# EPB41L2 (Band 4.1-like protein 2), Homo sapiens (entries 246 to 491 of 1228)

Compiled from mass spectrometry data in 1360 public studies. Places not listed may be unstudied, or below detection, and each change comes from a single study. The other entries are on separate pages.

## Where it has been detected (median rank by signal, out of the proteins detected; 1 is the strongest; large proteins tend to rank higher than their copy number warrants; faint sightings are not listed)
A549-ACE2 cells — no. 760 of 5700 (3 studies, 480 to 2100)
hTERT RPE-1 cells — no. 850 of 7100 (3 studies, 320 to 1400)
SUIT-2 cells — no. 480 of 2300 (2 studies, 440 to 530)
cancer cell lines — no. 840 of 6900 (2 studies, 820 to 870)
temporal cortex — no. 710 of 4800 (2 studies, 610 to 800)
DAOY cells — no. 790 of 5900 (2 studies, 380 to 1200)
HCCLM3 cells — no. 780 of 5800 (1 study)
pancreatic stellate cells — no. 670 of 4200 (1 study)
SW1990 cells — no. 860 of 7000 (1 study)
THP-1 cells (Homo sapiens with Semliki Forest virus) — no. 730 of 4900 (1 study)
glomeruli — no. 450 of 1900 (3 studies, 250 to 850)
lung — no. 580 of 3100 (9 studies, middle half 370 to 670)
BT-549 cells — no. 800 of 5900 (4 studies, 430 to 1500)
ACHN cells — no. 610 of 3400 (1 study)
high-grade glioma — no. 620 of 3500 (2 studies, 440 to 800)
pancreatic tumor stroma — no. 460 of 1900 (1 study)
dermal lymphatic endothelial cells — no. 720 of 4600 (1 study)
BJ-5ta cells — no. 840 of 6400 (1 study)
HD-MB03 cells — no. 690 of 4300 (2 studies, 680 to 710)
SW48 cells — no. 620 of 3400 (1 study)
cultured adipocytes — no. 820 of 6000 (1 study)
A549-ACE2 cells (Homo sapiens with Severe acute respiratory syndrome coronavirus 2) — no. 800 of 5700 (3 studies, 560 to 2200)
SCC13 cells — no. 700 of 4400 (1 study)
VL-17A cells — no. 830 of 6100 (1 study)
prefrontal cortex — no. 430 of 1600 (3 studies, 420 to 490)
retinal pigment epithelium — no. 900 of 7100 (1 study)
THP-1 macrophages — no. 740 of 4800 (9 studies, middle half 640 to 1100)
AsPC-1 cells — no. 670 of 4000 (3 studies, 340 to 850)
liver sinusoidal endothelial cells — no. 880 of 6800 (1 study)
right atrial appendage — no. 670 of 3900 (1 study)
THP-1 cells — no. 710 of 4400 (20 studies, middle half 490 to 1000)
transplanted colon organoids — no. 740 of 4700 (1 study)
frontal cortex — no. 640 of 3500 (6 studies, 490 to 820)
occipital cortex — no. 670 of 3800 (1 study)
dentate gyrus — no. 760 of 4900 (1 study)
brown adipocytes — no. 600 of 3100 (1 study)
WI-38 cells — no. 550 of 2500 (1 study)
MRC-5 cells — no. 530 of 2400 (2 studies, 330 to 740)
HEK293 Flp-In cells — no. 1000 of 8400 (1 study)
sonicate fluid — no. 470 of 1900 (2 studies, 350 to 600)
HCC38 cells — no. 340 of 960 (1 study)
HFE cells — no. 450 of 1700 (1 study)
uterosacral ligament — no. 330 of 870 (1 study)
HepG2 cells — no. 860 of 6000 (20 studies, middle half 600 to 1500)
dental pulp stem cells — no. 730 of 4400 (1 study)
SIG-M5 cells — no. 850 of 5800 (1 study)
inner limiting membrane — no. 290 of 670 (1 study)
A549 cells (Homo sapiens with Influenza A virus) — no. 930 of 7100 (4 studies, 520 to 1000)
lymphoblastoid cells — no. 670 of 3600 (2 studies, 210 to 1100)
CCRF-CEM cells — no. 670 of 3600 (1 study)
cytotrophoblast progenitor cells — no. 600 of 2900 (1 study)
placental villi (Homo sapiens with Zika virus) — no. 630 of 3200 (1 study)
MEG-01 cells — no. 960 of 7300 (2 studies)
DKFZ-BT40 cells — no. 850 of 5600 (1 study)
Caki-1 cells — no. 590 of 2800 (2 studies, 540 to 640)
colorectal tumor — no. 720 of 4000 (5 studies, 440 to 960)
HCT116 cells — no. 830 of 5400 (32 studies, middle half 590 to 1000)
cultured cancer cells — no. 1000 of 8300 (1 study)
iPSC-derived endothelial cells — no. 930 of 6700 (1 study)
astrocytes — no. 720 of 4000 (3 studies, 600 to 2300)
skin fibroblasts — no. 730 of 4100 (9 studies, middle half 470 to 900)
1411H cells — no. 520 of 2100 (1 study)
placenta barrier model — no. 960 of 7000 (1 study)
neural stem cells — no. 1100 of 8400 (2 studies, 730 to 1400)
iPSC-derived podocytes — no. 670 of 3400 (1 study)
oocytes — no. 500 of 1900 (1 study)
OVCAR-8 cells — no. 900 of 6000 (3 studies, 220 to 1400)
hepatic stellate cells — no. 920 of 6400 (1 study)
OCI-AML5 cells — no. 890 of 5900 (1 study)
ovarian tumor — no. 990 of 7300 (3 studies, 610 to 1400)
colon — no. 760 of 4300 (9 studies, middle half 600 to 960)
sensorimotor cortex — no. 660 of 3200 (1 study)
HMEC-1 cells — no. 670 of 3300 (1 study)
H9 embryonic stem cells — no. 780 of 4600 (1 study)
WPMY-1 cells — no. 640 of 3100 (1 study)
OCI-AML2 cells — no. 780 of 4400 (2 studies, 580 to 970)
mature monocyte-derived dendritic cells (Homo sapiens with human herpesvirus 2) — no. 730 of 3800 (1 study)
SK-MEL-2 cells — no. 950 of 6600 (1 study)
H226 cells — no. 660 of 3100 (1 study)
Caki-2 cells — no. 540 of 2100 (2 studies, 490 to 590)
meibomian gland carcinoma cells — no. 730 of 3800 (1 study)
monocyte-derived dendritic cells — no. 550 of 2100 (1 study)
T24 cells — no. 790 of 4400 (4 studies, 370 to 1600)
MelJuSo cells — no. 850 of 5000 (2 studies, 580 to 1100)
mature monocyte-derived dendritic cells — no. 740 of 3800 (1 study)
glioma stem cells — no. 1000 of 7000 (3 studies, 600 to 3200)
RH36 cells — no. 780 of 4300 (1 study)
articular cartilage — no. 740 of 3800 (2 studies, 290 to 1200)
A375 cells — no. 920 of 5900 (14 studies, middle half 770 to 1200)
OCI-AML3 cells — no. 770 of 4100 (3 studies, 550 to 840)
NB4 cells — no. 930 of 6000 (1 study)
HBLAK cells — no. 590 of 2400 (1 study)
BT-20 cells — no. 940 of 6000 (2 studies, 210 to 1700)
Flp-In 293 cells — no. 1100 of 7700 (1 study)
NCI-H929 cells — no. 1100 of 8500 (1 study)
monocyte-derived mature dendritic cells — no. 760 of 3900 (1 study)
metastatic pancreatic ductal adenocarcinoma tumor — no. 1000 of 7000 (1 study)
adipocytes — no. 740 of 3700 (2 studies, 170 to 1300)
temporal artery — no. 790 of 4200 (1 study)
tumor-associated macrophages — no. 830 of 4700 (2 studies, 490 to 1200)
BEAS-2B cells — no. 880 of 5100 (2 studies, 630 to 1100)
naive pluripotent stem cells — no. 800 of 4300 (1 study)
adrenal gland — no. 970 of 6300 (3 studies, 750 to 1100)
HMC3 cells — no. 1100 of 8100 (2 studies, 1000 to 1200)
glomerulus — no. 530 of 1800 (4 studies, 230 to 1200)
iPS cells — no. 720 of 3400 (5 studies, 510 to 1200)
LNCaP-abl cells — no. 540 of 1900 (1 study)
skin tumor — no. 1000 of 6500 (1 study)
monocyte-derived mature dendritic cells (Homo sapiens with Human alphaherpesvirus 2) — no. 780 of 3900 (1 study)
medulloblastoma — no. 1100 of 7700 (2 studies, 810 to 1400)
iPSC-derived cardiomyocytes — no. 1000 of 6200 (5 studies, 770 to 2500)
HSMM-C3 cells — no. 820 of 4100 (1 study)
cerebral organoids — no. 970 of 5700 (8 studies, middle half 910 to 1200)
Mono-Mac-6 cells — no. 990 of 6000 (1 study)
3D bone model — no. 740 of 3300 (1 study)
dermal fibroblasts — no. 940 of 5300 (10 studies, middle half 820 to 1400)
SU-DIPGXIII cells — no. 660 of 2600 (1 study)
liver endothelial cells — no. 1200 of 8400 (1 study)
monocyte-derived mature dendritic cells (Homo sapiens with Human alphaherpesvirus 1) — no. 810 of 3900 (1 study)
urinary bladder — no. 880 of 4600 (1 study)
U-87 MG cells — no. 1200 of 7900 (2 studies, 680 to 1600)
cerebellum — no. 800 of 3700 (5 studies, 390 to 1200)
brain endothelial cells — no. 1200 of 8500 (1 study)
SW480 cells — no. 1100 of 6700 (8 studies, middle half 880 to 1300)
fibroblastic foci — no. 590 of 2000 (2 studies, 310 to 870)
trophectoderm-like cells — no. 1200 of 8600 (1 study)
cortical organoids — no. 920 of 4900 (3 studies, 510 to 2500)
VM-Cub-1 cells — no. 650 of 2400 (1 study)
OKF6/TERT1 cells — no. 850 of 4100 (1 study)
MCF7 and T47D cells — no. 1200 of 7400 (1 study)
HSB-2 cells — no. 770 of 3300 (1 study)
HCA2 fibroblasts — no. 590 of 2000 (1 study)
RD cells — no. 1200 of 7700 (2 studies, 790 to 1600)
endothelial cells — no. 880 of 4300 (1 study)
C1R cells — no. 640 of 2200 (1 study)
infrarenal aorta — no. 650 of 2300 (1 study)
ChiPS4 cells — no. 840 of 3900 (1 study)
cholangiocytes — no. 1200 of 7500 (1 study)
temporal lobe — no. 830 of 3800 (1 study)
middle temporal gyrus — no. 770 of 3200 (1 study)
outer annulus fibrosus — no. 530 of 1500 (1 study)
iPSC-derived microglia — no. 1100 of 6500 (3 studies, 960 to 1200)
endometrium — no. 860 of 4000 (1 study)
mature monocyte-derived dendritic cells (Homo sapiens with human herpesvirus 1) — no. 850 of 3800 (1 study)
Caco-2 cells — no. 960 of 4900 (6 studies, 750 to 3600)
bone marrow mesenchymal stem cells — no. 1000 of 5500 (2 studies)
K562 cells — no. 1100 of 6000 (22 studies, middle half 800 to 1600)
BLM cells — no. 1200 of 7700 (1 study)
endothelial colony forming cells — no. 1300 of 8300 (1 study)
myotubes — no. 700 of 2500 (3 studies, 590 to 1300)
PANC-1 and stellate cell co-culture — no. 660 of 2200 (1 study)
soleus muscle — no. 960 of 4700 (2 studies, 440 to 1500)
DU145 cells — no. 1100 of 6200 (2 studies, 420 to 1800)
kidney tubules — no. 990 of 5000 (1 study)
2-cell embryo — no. 1100 of 6100 (1 study)
EA.hy926 cells — no. 1300 of 7900 (2 studies, 1100 to 1400)
A549 cells — no. 1100 of 6200 (29 studies, middle half 730 to 1600)
A549 cells (Homo sapiens with Severe acute respiratory syndrome coronavirus 2) — no. 900 of 4100 (4 studies, 650 to 2200)
tumor pericytes — no. 1100 of 5600 (1 study)
AC16 cells — no. 1100 of 6500 (2 studies, 1000 to 1300)
SW480 and SW620 cells — no. 860 of 3700 (1 study)
SW620 cells — no. 1000 of 5000 (6 studies, 560 to 1600)
melanoma tumor — no. 740 of 2700 (1 study)
amygdala — no. 590 of 1700 (1 study)
HFF-1 cells (Homo sapiens with Monkeypox virus) — no. 800 of 3000 (1 study)
bone marrow stromal stem cells — no. 880 of 3700 (1 study)
MAST109 cells — no. 1400 of 8700 (1 study)
neural progenitor cells — no. 1200 of 6500 (4 studies, 1100 to 3000)
HAP1 cells — no. 1200 of 7100 (11 studies, middle half 930 to 1400)
MDA-MB-231 cells — no. 990 of 4600 (36 studies, middle half 710 to 1500)
low-grade serous ovarian carcinoma cell lines — no. 1100 of 5500 (1 study)
Ramos cells — no. 980 of 4500 (5 studies, 570 to 1500)
left ventricle — no. 1000 of 5000 (5 studies, 680 to 1300)
colon cancer cells — no. 1100 of 6100 (1 study)
KGN cells — no. 940 of 4100 (3 studies, 540 to 1300)
ECRF24 cells — no. 850 of 3300 (1 study)
LN-229 cells — no. 790 of 2900 (1 study)
NCI-H1975 cells — no. 1100 of 5500 (2 studies, 820 to 1400)
colon goblet cells — no. 1200 of 6800 (1 study)
hepatic progenitor cells — no. 860 of 3400 (1 study)
pancreatic islets — no. 1000 of 4700 (3 studies, 620 to 2200)
C-28/I2 cells — no. 920 of 3800 (1 study)
lens capsule — no. 390 of 680 (2 studies, 320 to 460)
medulla oblongata — no. 800 of 2900 (1 study)
thyroid gland — no. 960 of 4100 (2 studies, 560 to 1400)
inner annulus fibrosus — no. 460 of 970 (1 study)
cardiac endothelial cells — no. 1400 of 8400 (1 study)
endometrial organoids — no. 490 of 1100 (1 study)
hCMEC/D3 cells — no. 1100 of 5500 (2 studies, 910 to 1300)
brainstem organoids — no. 830 of 3000 (1 study)
ABC-1 cells — no. 870 of 3300 (1 study)
HFF-1 cells — no. 1000 of 4700 (4 studies, 790 to 1700)
HK-2 cells — no. 1000 of 4600 (2 studies, 630 to 1400)
JHOC-5 cells — no. 1300 of 6900 (2 studies, 900 to 1600)
myoblasts — no. 780 of 2700 (2 studies, 540 to 1000)
hTERT-BJ-5ta fibroblasts — no. 740 of 2300 (1 study)
intrahepatic cholangiocarcinoma cell lines — no. 790 of 2700 (1 study)
ascending colon — no. 730 of 2300 (1 study)
left atrial appendage — no. 720 of 2200 (1 study)
RCC4 cells — no. 1200 of 6300 (1 study)
pancreatic duct-like organoids — no. 1100 of 5200 (2 studies, 490 to 1700)
femoral artery — no. 930 of 3600 (1 study)
Huh-7 Lunet cells — no. 800 of 2700 (1 study)
adrenal medulla — no. 760 of 2400 (1 study)
myospheres — no. 780 of 2500 (1 study)
cortex-derived Silk-Ovarioids — no. 380 of 580 (1 study)
iPSC-derived cardiomyocyte differentiation culture — no. 1000 of 4400 (1 study)
NP/inner annulus fibrosus — no. 500 of 990 (1 study)
induced hepatocytes — no. 1200 of 5900 (1 study)
LOUCY cells — no. 950 of 3600 (1 study)
HT-1080 cells — no. 1100 of 5000 (5 studies, 260 to 2300)
podocytes — no. 820 of 2700 (2 studies, 530 to 1100)
medulloblastoma tumor — no. 1400 of 8300 (1 study)
iPSC-derived macrophages — no. 1100 of 4500 (4 studies, 550 to 1800)
adipose tissue mast cells — no. 870 of 3000 (1 study)
kidney cortex — no. 890 of 3100 (3 studies, 210 to 1100)
HCT-15 cells — no. 1200 of 5900 (2 studies, 850 to 1600)
germinal vesicle oocytes — no. 1200 of 6000 (1 study)
SUM159PT cells — no. 1200 of 5600 (5 studies, 570 to 2100)
SK-MEL-28 cells — no. 1700 of 11000 (1 study)
EGI-1 cells — no. 1200 of 5800 (1 study)
tonsil — no. 970 of 3600 (2 studies, 860 to 1100)
PC-3 and PC-3M cells — no. 830 of 2600 (1 study)
aortic endothelial cells — no. 1300 of 6100 (2 studies, 950 to 1600)
SCC61 cells — no. 940 of 3300 (1 study)
HEK293T cells (Homo sapiens with Human immunodeficiency virus 2) — no. 470 of 820 (1 study)
neural stem cell spheroids — no. 850 of 2600 (1 study)
A375R cells — no. 1200 of 5600 (1 study)
Patu-T cells — no. 870 of 2800 (1 study)
kidney endothelial cells — no. 1500 of 8500 (1 study)
intestine — no. 810 of 2400 (2 studies, 560 to 1100)
naive B cells — no. 960 of 3300 (2 studies, 660 to 1300)
OVCAR-3 cells — no. 1400 of 7300 (3 studies, 1100 to 2500)
exocrine pancreas parenchyma — no. 830 of 2500 (1 study)
SF188 cells — no. 880 of 2800 (1 study)
mature scar — no. 640 of 1400 (1 study)
heart left ventricle — no. 1300 of 5500 (3 studies, 540 to 1800)
iPSC-derived cardioids — no. 1200 of 4600 (1 study)
CHLA-266 cells — no. 900 of 2700 (1 study)
meninges — no. 900 of 2800 (2 studies, 840 to 960)
786-O cells — no. 690 of 1600 (1 study)
pancreatic cancer cells — no. 1400 of 6300 (3 studies, 1100 to 1800)
UMRC-2 cells — no. 850 of 2400 (1 study)
THP-1 cells (Homo sapiens with Mycobacterium marinum) — no. 960 of 3100 (1 study)
olfactory neuroepithelial cells — no. 940 of 2900 (1 study)
myoblasts (Homo sapiens with Zika virus) — no. 1000 of 3300 (1 study)